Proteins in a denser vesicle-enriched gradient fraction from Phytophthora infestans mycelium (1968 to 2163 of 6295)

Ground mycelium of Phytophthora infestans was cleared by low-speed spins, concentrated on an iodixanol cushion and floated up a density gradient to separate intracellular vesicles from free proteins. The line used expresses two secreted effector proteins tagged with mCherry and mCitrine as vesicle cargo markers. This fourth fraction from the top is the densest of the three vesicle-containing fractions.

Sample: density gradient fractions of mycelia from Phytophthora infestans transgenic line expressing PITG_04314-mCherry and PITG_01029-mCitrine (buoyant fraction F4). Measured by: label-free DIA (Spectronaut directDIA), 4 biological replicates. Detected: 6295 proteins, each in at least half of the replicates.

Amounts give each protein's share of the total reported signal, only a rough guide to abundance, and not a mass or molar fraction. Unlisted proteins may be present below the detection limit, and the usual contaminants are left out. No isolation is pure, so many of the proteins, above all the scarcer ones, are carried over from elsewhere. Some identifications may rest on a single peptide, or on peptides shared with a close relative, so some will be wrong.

PITG_12266 inositol-3,4-bisphosphate 4-phosphatase, putative [transcript=PITG_12266-t26_1]; 31 ppm
PITG_10938 protein phosphatase 2C, putative [transcript=PITG_10938-t26_1]; 31 ppm
PITG_11424 conserved hypothetical protein [transcript=PITG_11424-t26_1]; 31 ppm
PITG_05480 conserved hypothetical protein [transcript=PITG_05480-t26_1]; 31 ppm
PITG_09448 conserved hypothetical protein [transcript=PITG_09448-t26_1]; 31 ppm
PITG_21077 DNA-directed RNA polymerase II largest subunit [transcript=PITG_21077-t26_1]; 31 ppm
PITG_13393 RNA-binding protein, putative [transcript=PITG_13393-t26_1]; 31 ppm
PITG_11524 serine protease family S10, putative [transcript=PITG_11524-t26_1]; 31 ppm
PITG_04321 conserved hypothetical protein [transcript=PITG_04321-t26_1]; 31 ppm
PITG_09292 Dicer-like 1 (DCL1) [transcript=PITG_09292-t26_1]; 31 ppm
PITG_09006 conserved hypothetical protein [transcript=PITG_09006-t26_1]; 31 ppm
PITG_12191 conserved hypothetical protein [transcript=PITG_12191-t26_1]; 31 ppm
PITG_08364 conserved hypothetical protein [transcript=PITG_08364-t26_1]; 31 ppm
PITG_09941 myosin-like protein [transcript=PITG_09941-t26_1]; 31 ppm
PITG_14970 protein kinase, putative [transcript=PITG_14970-t26_1]; 31 ppm
PITG_14729 30S ribosomal protein S16, putative [transcript=PITG_14729-t26_1]; 31 ppm
PITG_03292 [transcript=PITG_03292-t26_1]; 31 ppm
PITG_14637 conserved hypothetical protein [transcript=PITG_14637-t26_1]; 30 ppm
PITG_05778 conserved hypothetical protein [transcript=PITG_05778-t26_1]; 30 ppm
PITG_07939 conserved hypothetical protein [transcript=PITG_07939-t26_1]; 30 ppm
PITG_18752 small nuclear ribonucleoprotein-associated protein, putative [transcript=PITG_18752-t26_1]; 30 ppm
PITG_19932 nicotinate-nucleotide pyrophosphorylase, putative [transcript=PITG_19932-t26_1]; 30 ppm
PITG_14013 cytochrome P450, putative [transcript=PITG_14013-t26_1]; 30 ppm
PITG_05805 tryptophan synthase [transcript=PITG_05805-t26_1]; 30 ppm
PITG_12220 methionine aminopeptidase, putative [transcript=PITG_12220-t26_1]; 30 ppm
PITG_14730 nucleolar protein, putative [transcript=PITG_14730-t26_1]; 30 ppm
PITG_14398 vacuolar amino acid transporter, putative [transcript=PITG_14398-t26_1]; 30 ppm
PITG_03410 acetolactate synthase small subunit, putative [transcript=PITG_03410-t26_1]; 30 ppm
PITG_02244 conserved hypothetical protein [transcript=PITG_02244-t26_1]; 30 ppm
PITG_11969 ATP-binding Cassette (ABC) Superfamily [transcript=PITG_11969-t26_1]; 30 ppm
PITG_10218 glucan 1,3-beta-glucosidase, putative [transcript=PITG_10218-t26_1]; 30 ppm
PITG_02432 dolichyl-P-Man:Man(5)GlcNAc(2)-PP-dolichyl mannosyltransferase, putative [transcript=PITG_02432-t26_1]; 30 ppm
PITG_18104 conserved hypothetical protein [transcript=PITG_18104-t26_1]; 30 ppm
PITG_03493 amidophosphoribosyltransferase [transcript=PITG_03493-t26_1]; 30 ppm
PITG_17983 adenylosuccinate lyase [transcript=PITG_17983-t26_1]; 30 ppm
PITG_06424 formin-homology 2 domain-containing protein [transcript=PITG_06424-t26_1]; 30 ppm
PITG_12834 conserved hypothetical protein [transcript=PITG_12834-t26_1]; 30 ppm
PITG_08136 conserved hypothetical protein [transcript=PITG_08136-t26_1]; 30 ppm
PITG_12528 conserved hypothetical protein [transcript=PITG_12528-t26_1]; 30 ppm
PITG_13634 conserved hypothetical protein [transcript=PITG_13634-t26_1]; 30 ppm
PITG_16477 short-chain specific acyl-CoA dehydrogenase, mitochondrial precursor [transcript=PITG_16477-t26_1]; 30 ppm
PITG_13332 conserved hypothetical protein [transcript=PITG_13332-t26_1]; 30 ppm
PITG_01691 phosphatidylinositol-3,4,5-trisphosphate 3-phosphatase, putative [transcript=PITG_01691-t26_1]; 30 ppm
PITG_14783 secreted RxLR effector peptide protein, putative [transcript=PITG_14783-t26_1]; 30 ppm
PITG_12913 conserved hypothetical protein [transcript=PITG_12913-t26_1]; 30 ppm
PITG_09956 pre-mRNA-processing factor, putative [transcript=PITG_09956-t26_1]; 30 ppm
PITG_17786 argininosuccinate lyase [transcript=PITG_17786-t26_1]; 29 ppm
PITG_06790 Ufm1-conjugating enzyme 1 [transcript=PITG_06790-t26_1]; 29 ppm
PITG_17785 hypothetical protein [transcript=PITG_17785-t26_1]; 29 ppm
PITG_06876 putative dolichyl-phosphate beta-glucosyltransferase [transcript=PITG_06876-t26_1]; 29 ppm
PITG_14995 conserved hypothetical protein [transcript=PITG_14995-t26_1]; 29 ppm
PITG_07088 Major Facilitator Superfamily (MFS) [transcript=PITG_07088-t26_1]; 29 ppm
PITG_02450 ribosomal RNA assembly protein mis3 [transcript=PITG_02450-t26_1]; 29 ppm
PITG_02371 conserved hypothetical protein [transcript=PITG_02371-t26_1]; 29 ppm
PITG_12871 conserved hypothetical protein [transcript=PITG_12871-t26_1]; 29 ppm
PITG_19592 Mitochondrial Protein Translocase (MPT) Family [transcript=PITG_19592-t26_1]; 29 ppm
PITG_03876 U3 small nucleolar RNA-interacting protein, putative [transcript=PITG_03876-t26_1]; 29 ppm
PITG_10145 conserved hypothetical protein [transcript=PITG_10145-t26_1]; 29 ppm
PITG_06921 conserved hypothetical protein [transcript=PITG_06921-t26_1]; 29 ppm
PITG_10747 conserved hypothetical protein [transcript=PITG_10747-t26_1]; 29 ppm
PITG_17030 conserved hypothetical protein [transcript=PITG_17030-t26_1]; 29 ppm
PITG_03903 conserved hypothetical protein [transcript=PITG_03903-t26_1]; 29 ppm
PITG_17333 serine/threonine protein kinase [transcript=PITG_17333-t26_1]; 29 ppm
PITG_11045 50S ribosomal protein L20, putative [transcript=PITG_11045-t26_1]; 29 ppm
PITG_12939 conserved hypothetical protein [transcript=PITG_12939-t26_1]; 29 ppm
PITG_12825 GTP-binding protein Parf [transcript=PITG_12825-t26_1]; 29 ppm
PITG_09443 prefoldin subunit 2, putative [transcript=PITG_09443-t26_1]; 29 ppm
PITG_03462 cysteine protease family C26, putative [transcript=PITG_03462-t26_1]; 29 ppm
PITG_10940 aldehyde dehydrogenase, mitochondrial precursor [transcript=PITG_10940-t26_1]; 29 ppm
PITG_04378 elicitin-like protein [transcript=PITG_04378-t26_1]; 29 ppm
PITG_04380 hypothetical protein [transcript=PITG_04380-t26_1]; 29 ppm
PITG_10011 polyketide hydroxylase, putative [transcript=PITG_10011-t26_1]; 29 ppm
PITG_18542 conserved hypothetical protein [transcript=PITG_18542-t26_1]; 29 ppm
PITG_17999 3-hydroxyisobutyrate dehydrogenase, putative [transcript=PITG_17999-t26_1]; 29 ppm
PITG_09985 pro-apoptotic serine protease nma111-like protein [transcript=PITG_09985-t26_1]; 29 ppm
PITG_04937 conserved hypothetical protein [transcript=PITG_04937-t26_1]; 29 ppm
PITG_23160 histone deacetylase, putative [transcript=PITG_23160-t26_1]; 29 ppm
PITG_12563 Mitochondrial Carrier (MC) Family [transcript=PITG_12563-t26_1]; 29 ppm
PITG_00078 kinesin-like protein [transcript=PITG_00078-t26_1]; 29 ppm
PITG_08420 metalloprotease family M76, putative [transcript=PITG_08420-t26_1]; 28 ppm
PITG_06016 glucokinase, putative [transcript=PITG_06016-t26_1]; 28 ppm
PITG_01997 dynein 1 light intermediate chain, putative [transcript=PITG_01997-t26_1]; 28 ppm
PITG_03750 endo-1,3(4)-beta-glucanase, putative [transcript=PITG_03750-t26_1]; 28 ppm
PITG_07546 replication protein A 32 kDa subunit, putative [transcript=PITG_07546-t26_1]; 28 ppm
PITG_14592 hypothetical protein [transcript=PITG_14592-t26_1]; 28 ppm
PITG_04062 alkyldihydroxyacetonephosphate synthase, peroxisomal, putative [transcript=PITG_04062-t26_1]; 28 ppm
PITG_05512 conserved hypothetical protein [transcript=PITG_05512-t26_1]; 28 ppm
PITG_07285 conserved hypothetical protein [transcript=PITG_07285-t26_1]; 28 ppm
PITG_11247 heat shock 70 kDa protein [transcript=PITG_11247-t26_1]; 28 ppm
PITG_00545 nucleoredoxin, putative [transcript=PITG_00545-t26_1]; 28 ppm
PITG_18078 alkaline phosphatase, putative [transcript=PITG_18078-t26_1]; 28 ppm
PITG_08394 conserved hypothetical protein [transcript=PITG_08394-t26_1]; 28 ppm
PITG_02698 conserved hypothetical protein [transcript=PITG_02698-t26_1]; 28 ppm
PITG_20061 conserved hypothetical protein [transcript=PITG_20061-t26_1]; 28 ppm
PITG_11736 conserved hypothetical protein [transcript=PITG_11736-t26_1]; 28 ppm
PITG_17400 conserved hypothetical protein [transcript=PITG_17400-t26_1]; 28 ppm
PITG_10899 protein kinase, putative [transcript=PITG_10899-t26_1]; 28 ppm
PITG_06608 ubiquitin-conjugating enzyme E2, putative [transcript=PITG_06608-t26_1]; 28 ppm
PITG_11019 conserved hypothetical protein [transcript=PITG_11019-t26_1]; 28 ppm
PITG_00257 conserved hypothetical protein [transcript=PITG_00257-t26_1]; 28 ppm
PITG_03899 conserved hypothetical protein [transcript=PITG_03899-t26_1]; 28 ppm
PITG_09874 conserved hypothetical protein [transcript=PITG_09874-t26_1]; 28 ppm
PITG_04698 arginine biosynthesis bifunctional protein argJ, putative [transcript=PITG_04698-t26_1]; 28 ppm
PITG_15830 conserved hypothetical protein [transcript=PITG_15830-t26_1]; 28 ppm
PITG_13607 translation initiation factor eIF-2B subunit delta, putative [transcript=PITG_13607-t26_1]; 28 ppm
PITG_19668 conserved hypothetical protein [transcript=PITG_19668-t26_1]; 28 ppm
PITG_11735 conserved hypothetical protein [transcript=PITG_11735-t26_1]; 28 ppm
PITG_10017 conserved hypothetical protein [transcript=PITG_10017-t26_1]; 28 ppm
PITG_02489 conserved hypothetical protein [transcript=PITG_02489-t26_1]; 28 ppm
PITG_08018 conserved hypothetical protein [transcript=PITG_08018-t26_1]; 28 ppm
PITG_05346 cation-transporting ATPase, putative [transcript=PITG_05346-t26_1]; 28 ppm
PITG_00216 conserved hypothetical protein [transcript=PITG_00216-t26_1]; 28 ppm
PITG_12226 Phosphatidylinositol kinase (PIK-L2) [transcript=PITG_12226-t26_1]; 28 ppm
PITG_20152 conserved hypothetical protein [transcript=PITG_20152-t26_1]; 28 ppm
PITG_14005 conserved hypothetical protein [transcript=PITG_14005-t26_1]; 28 ppm
PITG_12574 Rab2 family GTPase, putative [transcript=PITG_12574-t26_1]; 28 ppm
PITG_11782 calcium-binding protein, putative [transcript=PITG_11782-t26_1]; 28 ppm
PITG_03744 conserved hypothetical protein [transcript=PITG_03744-t26_1]; 28 ppm
PITG_03560 conserved hypothetical protein [transcript=PITG_03560-t26_1]; 27 ppm
PITG_06557 cytochrome P450, putative [transcript=PITG_06557-t26_1]; 27 ppm
PITG_12931 conserved hypothetical protein [transcript=PITG_12931-t26_1]; 27 ppm
PITG_12259 lysosomal Pro-X carboxypeptidase, putative [transcript=PITG_12259-t26_1]; 27 ppm
PITG_00953 trafficking protein particle complex subunit 6B [transcript=PITG_00953-t26_1]; 27 ppm
PITG_03574 serine/threonine-protein phosphatase 4 catalytic subunit [transcript=PITG_03574-t26_1]; 27 ppm
PITG_03608 serine/threonine-protein phosphatase 5 [transcript=PITG_03608-t26_1]; 27 ppm
PITG_11176 conserved hypothetical protein [transcript=PITG_11176-t26_1]; 27 ppm
PITG_13986 trafficking protein particle complex subunit 3 [transcript=PITG_13986-t26_1]; 27 ppm
PITG_12836 UDP-N-acetylglucosamine transferase subunit ALG14 [transcript=PITG_12836-t26_1]; 27 ppm
PITG_13745 vacuolar protein sorting-associated protein, putative [transcript=PITG_13745-t26_1]; 27 ppm
PITG_11959 conserved hypothetical protein [transcript=PITG_11959-t26_1]; 27 ppm
PITG_09995 conserved hypothetical protein [transcript=PITG_09995-t26_1]; 27 ppm
PITG_13762 flavodoxin-like protein [transcript=PITG_13762-t26_1]; 27 ppm
PITG_21596 actin-related protein 2/3 complex subunit, putative [transcript=PITG_21596-t26_1]; 27 ppm
PITG_00035 60S ribosomal export protein NMD3, putative [transcript=PITG_00035-t26_1]; 27 ppm
PITG_13776 conserved hypothetical protein [transcript=PITG_13776-t26_1]; 27 ppm
PITG_05815 ATP-binding Cassette (ABC) Superfamily [transcript=PITG_05815-t26_1]; 27 ppm
PITG_09394 pyruvate kinase [transcript=PITG_09394-t26_1]; 27 ppm
PITG_16479 putative alpha mannosyltransferase [transcript=PITG_16479-t26_1]; 27 ppm
PITG_08411 conserved hypothetical protein [transcript=PITG_08411-t26_1]; 27 ppm
PITG_13017 ATP-dependent RNA helicase, putative [transcript=PITG_13017-t26_1]; 27 ppm
PITG_12746 conserved hypothetical protein [transcript=PITG_12746-t26_1]; 27 ppm
PITG_03586 trafficking protein particle complex subunit, putative [transcript=PITG_03586-t26_1]; 27 ppm
PITG_10889 conserved hypothetical protein [transcript=PITG_10889-t26_1]; 27 ppm
PITG_03696 conserved hypothetical protein [transcript=PITG_03696-t26_1]; 27 ppm
PITG_08056 carbohydrate esterase, putative [transcript=PITG_08056-t26_1]; 27 ppm
PITG_11124 nucleolar complex protein 4 [transcript=PITG_11124-t26_1]; 27 ppm
PITG_11086 HIT domain-containing protein, putative [transcript=PITG_11086-t26_1]; 27 ppm
PITG_10081 conserved hypothetical protein [transcript=PITG_10081-t26_1]; 27 ppm
PITG_14575 U6 snRNA-associated Sm-like protein, putative [transcript=PITG_14575-t26_1]; 27 ppm
PITG_02672 ATP-dependent protease hslV [transcript=PITG_02672-t26_1]; 27 ppm
PITG_09221 glutaredoxin, putative [transcript=PITG_09221-t26_1]; 27 ppm
PITG_10318 palmitoyltransferase, putative [transcript=PITG_10318-t26_1]; 27 ppm
PITG_11999 conserved hypothetical protein [transcript=PITG_11999-t26_1]; 27 ppm
PITG_13971 conserved hypothetical protein [transcript=PITG_13971-t26_1]; 27 ppm
PITG_13416 ubiquinone biosynthesis protein COQ4 [transcript=PITG_13416-t26_1]; 27 ppm
PITG_01110 12-oxophytodienoate reductase, putative [transcript=PITG_01110-t26_1]; 27 ppm
PITG_10203 conserved hypothetical protein [transcript=PITG_10203-t26_1]; 27 ppm
PITG_03416 cysteine protease family C01A, putative [transcript=PITG_03416-t26_1]; 26 ppm
PITG_13753 choline/Carnitine O-acyltransferase, putative [transcript=PITG_13753-t26_1]; 26 ppm
PITG_00734 conserved hypothetical protein [transcript=PITG_00734-t26_1]; 26 ppm
PITG_18912 nonsense transcript regulator [transcript=PITG_18912-t26_1]; 26 ppm
PITG_03150 proteasome subunit alpha type-3, putative [transcript=PITG_03150-t26_1]; 26 ppm
PITG_02564 exosome complex exonuclease RRP6-like protein [transcript=PITG_02564-t26_1]; 26 ppm
PITG_14954 secreted RxLR effector peptide protein, putative [transcript=PITG_14954-t26_1]; 26 ppm
PITG_08584 conserved hypothetical protein [transcript=PITG_08584-t26_1]; 26 ppm
PITG_10913 conserved hypothetical protein [transcript=PITG_10913-t26_1]; 26 ppm, found in 3 of 4
PITG_08447 exonuclease, putative [transcript=PITG_08447-t26_1]; 26 ppm
PITG_11702 conserved hypothetical protein [transcript=PITG_11702-t26_1]; 26 ppm
PITG_06860 ATP-binding Cassette (ABC) Superfamily [transcript=PITG_06860-t26_1]; 26 ppm
PITG_10725 ribosomal RNA processing protein 1 [transcript=PITG_10725-t26_1]; 26 ppm
PITG_12148 conserved hypothetical protein [transcript=PITG_12148-t26_1]; 26 ppm
PITG_09598 U4/U6.U5 tri-snRNP-associated protein, putative [transcript=PITG_09598-t26_1]; 26 ppm
PITG_14381 conserved hypothetical protein [transcript=PITG_14381-t26_1]; 26 ppm
PITG_10141 conserved hypothetical protein [transcript=PITG_10141-t26_1]; 26 ppm
PITG_14000 conserved hypothetical protein [transcript=PITG_14000-t26_1]; 26 ppm
PITG_08751 protein phosphatase 2C, putative [transcript=PITG_08751-t26_1]; 26 ppm
PITG_12169 polycomb-like protein [transcript=PITG_12169-t26_1]; 26 ppm
PITG_05632 conserved hypothetical protein [transcript=PITG_05632-t26_1]; 26 ppm
PITG_04719 trafficking protein particle complex subunit 2-like protein [transcript=PITG_04719-t26_1]; 26 ppm
PITG_04499 histone deacetylase, putative [transcript=PITG_04499-t26_1]; 26 ppm
PITG_06257 conserved hypothetical protein [transcript=PITG_06257-t26_1]; 26 ppm
PITG_11733 pantothenate kinase, putative [transcript=PITG_11733-t26_1]; 26 ppm
PITG_00333 dihydroflavonol-4-reductase, putative [transcript=PITG_00333-t26_1]; 26 ppm
PITG_20043 conserved hypothetical protein [transcript=PITG_20043-t26_1]; 26 ppm
PITG_00067 conserved hypothetical protein [transcript=PITG_00067-t26_1]; 26 ppm
PITG_16464 Sulfate Permease (SulP) Family [transcript=PITG_16464-t26_1]; 26 ppm
PITG_08366 parafibromin-like protein [transcript=PITG_08366-t26_1]; 26 ppm
PITG_01193 aspartate aminotransferase, putative [transcript=PITG_01193-t26_1]; 26 ppm
PITG_17072 U4/U6 small nuclear ribonucleoprotein Prp4, putative [transcript=PITG_17072-t26_1]; 26 ppm
PITG_01543 NADPH-dependent diflavin oxidoreductase, putative [transcript=PITG_01543-t26_1]; 26 ppm
PITG_07888 conserved hypothetical protein [transcript=PITG_07888-t26_1]; 26 ppm
PITG_03910 sulfhydryl oxidase, putative [transcript=PITG_03910-t26_1]; 26 ppm
PITG_02917 puromycin-sensitive aminopeptidase, putative [transcript=PITG_02917-t26_1]; 25 ppm
PITG_03348 RNA polymerase-associated protein CTR9 [transcript=PITG_03348-t26_1]; 25 ppm
PITG_08132 conserved hypothetical protein [transcript=PITG_08132-t26_1]; 25 ppm
PITG_22508 conserved hypothetical protein [transcript=PITG_22508-t26_1]; 25 ppm